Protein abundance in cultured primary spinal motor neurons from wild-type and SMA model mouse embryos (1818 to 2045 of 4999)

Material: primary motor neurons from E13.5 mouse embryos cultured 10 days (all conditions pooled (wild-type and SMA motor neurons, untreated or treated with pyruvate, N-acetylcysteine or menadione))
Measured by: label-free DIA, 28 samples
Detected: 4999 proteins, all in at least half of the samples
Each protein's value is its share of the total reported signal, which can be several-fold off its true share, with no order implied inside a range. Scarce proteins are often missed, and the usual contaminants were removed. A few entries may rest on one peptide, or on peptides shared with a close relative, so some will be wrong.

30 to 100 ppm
gene	protein_id
Abcd3	P55096
Abr	Q5SSL4
Acaa1a	Q921H8
Acad8	Q9D7B6
Acads	Q07417
Ache	P21836
Acyp1	P56376
Adk	P55264
Adsl	P54822
Agap2	Q3UHD9
Agpat3	Q9D517
Aldh1b1	Q9CZS1
Ankib1	Q6ZPS6
Anxa7	Q07076
Ap3m1	Q9JKC8
Ap3m2	Q8R2R9
Ap3s1	Q9DCR2
Apool	Q78IK4
Appl1	Q8K3H0
Arf6	P62331
Arl1	P61211
Arl6ip5	Q8R5J9
Arpin	Q9D0A3
Arpp19	P56212
Arsb	P50429
Atad3a	Q925I1
Atl2	Q6PA06
Bag6	Q9Z1R2
Bgn	P28653
Bpnt2	Q80V26
Brk1	Q91VR8
Cacna2d2	Q6PHS9
Cavin1	O54724
Chchd6	Q91VN4
Chd4	Q6PDQ2
Chmp1a	Q921W0
Chmp1b2	Q9CQD4
Chmp2b	Q8BJF9
Chmp3	Q9CQ10
Chtop	Q9CY57
Clip1	Q922J3
Clu	Q06890
Coro1a	O89053
Cox7a2l	Q61387
Cpeb2	Q812E0
Cpne5	Q8JZW4
Creld1	Q91XD7
Creld2	Q9CYA0
Cryz	P47199
Csnk1e	Q9JMK2
Ctsl	P06797
Dag1	Q62165
Dctn5	Q9QZB9
Dcxr	Q91X52
Ddx42	Q810A7
Denr	Q9CQJ6
Dguok	Q9QX60
Dnajc11	Q5U458
Dnajc8	Q6NZB0
Ebf3	O08791
Ecpas	Q6PDI5
Efnb3	O35393
Ei24	Q61070
Eif2b5	Q8CHW4
Eif3k	Q9DBZ5
Elp2	Q91WG4
Emc2	Q9CRD2
Emc4	Q9CZX9
Emc8	O70378
Eml2	Q7TNG5
Epha5	Q60629
Erh	P84089
Fam162a	Q9D6U8
Fam169a	Q5XG69
Fam3c	Q91VU0
Fam98b	Q80VD1
Fsd1l	Q8BYN5
Fth1	P09528
Gabbr1	Q9WV18
Galnt2	Q6PB93
Gatm	Q9D964
Gclm	O09172
Ggt7	Q99JP7
Gnb5	P62881
Golm2	Q6P2L7
Gorasp2	Q99JX3
Gpx1	P11352
Gyg1	Q9R062
Hdac6	Q9Z2V5
Hip1	Q8VD75
Homer1	Q9Z2Y3
Hoxb6	P09023
Huwe1	Q7TMY8
Igf2bp3	Q9CPN8
Igfbp5	Q07079
Igsf8	Q8R366
Impact	O55091
Inpp4a	Q9EPW0
Kif3a	P28741
Kpna6	O35345
Lamtor2	Q9JHS3
Larp1	Q6ZQ58
Lgals3	P16110
Lhpp	Q9D7I5
Lingo1	Q9D1T0
Lonp1	Q8CGK3
Lpcat3	Q91V01
Luc7l2	Q7TNC4
Lyrm4	Q8K215
Map7d1	A2AJI0
Mblac2	Q8BL86
Mccc2	Q3ULD5
Mmgt1	Q8K273
Mmut	P16332
Mpc1	P63030
Mt1	P02802
Mtcl1	Q3UHU5
Myo18a	Q9JMH9
Naa50	Q6PGB6
Nampt	Q99KQ4
Nav1	Q8CH77
Naxd	Q9CZ42
Ncln	Q8VCM8
Ndufa6	Q9CQZ5
Ndufb1	P0DN34
Ndufs8	Q8K3J1
Nfasc	Q810U3
Nlgn2	Q69ZK9
Nlgn3	Q8BYM5
Nudcd2	Q9CQ48
Nudcd3	Q8R1N4
Nudt10/Nudt11	P0C027
Pacsin2	Q9WVE8
Pawr	Q925B0
Pbrm1	Q8BSQ9
Pgam5	Q8BX10
Pgp	Q8CHP8
Picalm	Q7M6Y3
Pigs	Q6PD26
Pkia	P63248
Plat	P11214
Pmpca	Q9DC61
Pmvk	Q9D1G2
Ppig	A2AR02
Ppp1r21	Q3TDD9
Ppp6c	Q9CQR6
Praf2	Q9JIG8
Prkce	P16054
Prkra	Q9WTX2
Prpf40a	Q9R1C7
Psmf1	Q8BHL8
Ptgfrn	Q9WV91
Ptprz1	B9EKR1
Pycr3	Q9DCC4
Rab31	Q921E2
Rab5a	Q9CQD1
Rab5b	P61021
Rab9a	Q9R0M6
Rabac1	Q9Z0S9
Rabgap1	A2AWA9
Rabggta	Q9JHK4
Rbbp9	O88851
Rbms1	Q91W59
Rcan1	Q9JHG6
Rhog	P84096
Rnf214	Q8BFU3
Rnmt	Q9D0L8
Rnpep	Q8VCT3
Rpl22l1	Q9D7S7
Rsu1	Q01730
Rwdd1	Q9CQK7
S100a11	P50543
Sacm1l	Q9EP69
Sf3a3	Q9D554
Sf3b6	P59708
Sirpa	P97797
Slc12a9	Q99MR3
Slc22a23	Q3UHH2
Slc25a10	Q9QZD8
Slc25a25	A2ASZ8
Slc27a4	Q91VE0
Slc2a1	P17809
Slc2a3	P32037
Snrpb2	Q9CQI7
Snrpc	Q62241
Snw1	Q9CSN1
Sorbs1	Q62417
Sqstm1	Q64337
Srgap1	Q91Z69
Srp14	P16254
Srp68	Q8BMA6
Stam	P70297
Stmn2	P55821
Stum	Q0VBF8
Stx5	Q8K1E0
Stxbp5	Q8K400
Syt6	Q9R0N8
Tanc2	A2A690
Tcea1	P10711
Tfam	P40630
Timm10	P62073
Timm17b	Q9Z0V7
Timm44	O35857
Tiprl	Q8BH58
Tlk2	O55047
Tmem65	Q4VAE3
Tmx3	Q8BXZ1
Tom1l2	Q5SRX1
Tpbg	Q9Z0L0
Trappc1	Q5NCF2
Tsfm	Q9CZR8
Tsr2	Q8C8T8
Ttc1	Q91Z38
Ttll12	Q3UDE2
Tusc3	Q8BTV1
U2surp	Q6NV83
Ube2e3	P52483
Ubl4a	P21126
Ubl5	Q9EPV8
Ubxn1	Q922Y1
Uros	P51163
Vps13c	Q8BX70
Vti1b	O88384
Wbp2	P97765
Wdr48	Q8BH57
Wdr82	Q8BFQ4
Ythdf3	Q8BYK6
Znf512	Q69Z99